Matrix remodeling-associated protein 8 (MXRA8), Gallus gallus

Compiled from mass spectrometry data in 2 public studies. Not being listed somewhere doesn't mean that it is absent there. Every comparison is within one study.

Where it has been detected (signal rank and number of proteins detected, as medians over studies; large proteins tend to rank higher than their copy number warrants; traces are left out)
bursa of Fabricius (Gallus gallus with Reticuloendotheliosis virus) — no. 3300 of 5600 (1 study)

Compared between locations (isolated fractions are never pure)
Gallus gallus embryo cells; migrasomes (collagen) vs cell body: 3.2× higher (n=3)
Gallus gallus embryo cells; migrasomes (trypsin) vs cell body: 2.7× higher (n=2)